## Drosophila melanogaster Mecr – Enoyl-[acyl-carrier-protein] reductase, mitochondrial [Q9V6U9]

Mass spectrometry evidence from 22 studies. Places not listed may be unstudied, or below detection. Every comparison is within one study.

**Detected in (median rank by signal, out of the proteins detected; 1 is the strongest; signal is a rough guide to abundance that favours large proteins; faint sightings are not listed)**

testis  #340 of 5700 (1 study)
head  #310 of 4600 (4 studies, 81 to 530)
S2R+ cells  #600 of 4200 (1 study)
flight muscle  #500 of 2200 (1 study)
larva  #850 of 5100 (2 studies, 720 to 980)
whole body  #700 of 3100 (3 studies, 420 to 760)
prepupa  #1100 of 6900 (1 study)
embryo  #580 of 1600 (1 study)
female reproductive tract  #670 of 1700 (1 study)
midgut  #760 of 1400 (3 studies, 510 to 1100)
male accessory gland  #780 of 1500 (1 study)
S2 cells (Drosophila melanogaster with Cricket paralysis virus)  #870 of 1400 (1 study)
S2 cells  #900 of 1400 (1 study)

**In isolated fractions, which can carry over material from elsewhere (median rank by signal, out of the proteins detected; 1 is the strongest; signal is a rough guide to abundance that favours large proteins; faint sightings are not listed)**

L2-4 cells, soluble nuclear extract  #560 of 3800 (1 study)
brain, mitochondria  #450 of 2000 (1 study)
L2-4 cells, chromatin  #680 of 3400 (1 study)
L2-4 cells, membranes  #900 of 3900 (1 study)
S2 cells, lipid droplets  #1100 of 4100 (1 study)

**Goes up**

fat body of third instar Drosophila melanogaster larvae; POLγ exonuclease-deficient mtDNA mutator vs tamas wild-type control: 2.3-fold (n=4)
dissected guts of adult male Drosophila melanogaster; P. entomophila infection (6 h) vs uninfected: 1.6-fold (n=5)
dissected guts of adult male Drosophila melanogaster; P. entomophila infection (16 h) vs uninfected: 1.6-fold (n=5)
dissected guts of adult female Drosophila melanogaster; P. entomophila infection (16 h) vs uninfected: 1.8-fold (n=5)

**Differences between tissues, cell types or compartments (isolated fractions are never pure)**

Drosophila melanogaster; jump muscle vs flight muscle: 3.1-fold lower (n=2)